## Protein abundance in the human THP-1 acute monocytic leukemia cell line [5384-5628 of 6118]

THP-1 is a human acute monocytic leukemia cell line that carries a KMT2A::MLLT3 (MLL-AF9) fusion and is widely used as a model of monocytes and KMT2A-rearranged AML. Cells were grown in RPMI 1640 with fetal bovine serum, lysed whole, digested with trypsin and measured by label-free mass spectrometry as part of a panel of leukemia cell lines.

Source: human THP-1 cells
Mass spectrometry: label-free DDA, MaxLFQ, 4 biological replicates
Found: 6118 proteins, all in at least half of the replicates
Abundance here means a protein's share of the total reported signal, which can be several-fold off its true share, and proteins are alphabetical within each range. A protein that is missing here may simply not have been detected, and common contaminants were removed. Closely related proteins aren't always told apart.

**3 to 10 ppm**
ABCC4
ACAD10
ACAP1
ADPRH
AFF1
AGPAT1
ANAPC10
ANKRD46
AP4B1
AP5B1
ARFRP1
ARHGAP11A
ARHGAP26
ARL14EP
ARSA
ASDURF
ATG101
ATG12
ATP11A
ATP9B
ATR
BBC3
BET1L
BLOC1S1
BMP2K
BOLA1
C15orf39
C2orf69
CAMK1D
CASP8AP2
CCNY
CD109
CD300LF
CD59
CDCA7
CEP152
CHST13
CKAP2L
CLEC3B
CLK2
CMC2
COMMD6
COMMD7
CXCR4
DAB2
DAPK3
DDX60L
DENND1C
DHX34
DIS3L
DMAC2L
DNA2
DTNA
DUS2
E2F4
EIF2AK4
ENG
EOGT
ERC1
ERCC6L
ERG28
ESCO2
ESPL1
EXD2
FAIM
FAR2
FARS2
FBXO4
FBXO45
FIRRM
FMNL2
FUT8
FYB1
GAS7
GATAD1
GDAP1
GNA11
GNA15
GPR108
GRB10
GTPBP8
HEATR6
HS1BP3
HSCB
HSDL1
IFIT3
IL1RN
INPP4A
IQCB1
IRF2
ITGAV
ITPR2
KIDINS220
KLF13
KLHDC3
L3HYPDH
LDLRAP1
LENG1
LETMD1
LIN54
LIN9
LPCAT4
LYSMD2
MAN1A2
MAN1B1
MAP3K1
MBLAC2
MED10
MED30
MELTF
METTL5
MICALL2
MICU2
MID1IP1
MIEF1
MLYCD
MMP14
MRM1
MTHFSD
MTIF2
MXRA7
MYO19
NCOA6
NCOA7
NDOR1
NEIL3
NF2
NFYA
NKAP
NKIRAS2
NOA1
NOMO1
NPAT
NPEPL1
NPRL2
NQO2
NR2C2AP
NSUN6
NT5DC3
NUDT12
NUDT3
OTUD7B
OXNAD1
PACC1
PACSIN3
PBX3
PDCL
PDE4DIP
PEX5
PFKFB3
PHACTR2
PHF23
PIBF1
PMS1
POMK
PPOX
PROS1
PRTFDC1
PSMG3
PSMG4
PUS3
RAB22A
RAB23
RAB37
RAD51C
RAI1
RBM23
RBMX2
RBX1
RENBP
RINL
RNASEH1
RNFT1
RP9
RPAIN
RPP14
RRN3
RXRA
SCNM1
SERINC3
SIRT5
SLC26A6
SLC30A9
SLC35A1
SLC35F6
SMDT1
SNRNP27
SP9/SP8
SPINDOC
SPRYD4
SPRYD7
ST7
STARD3NL
STK25
STK3
STX10
SUDS3
SUMF1
SUN1
SUOX
SV2A
SYTL1
TAF5L
TAPT1
TBPL1
TCEAL3/TCEAL5/TCEAL6
TEFM
TGFB1
TGS1
TMEM230
TMEM258
TMEM259
TP53I3
TRAPPC6B
TRPV2
TSEN34
TTC19
TWNK
TXNDC15
TYW3
UBAC1
UBIAD1
UCKL1
ULK3
UQCC6
USF2
VPS26C
VPS37B
WDCP
YIPF3
ZBTB17
ZBTB40
ZBTB9
ZCCHC9
ZCRB1
ZDHHC13
ZDHHC20
ZFAND2B
ZFYVE1
ZHX1
ZMYND11
ZNF217
ZNF362
ZNF511
ZNF593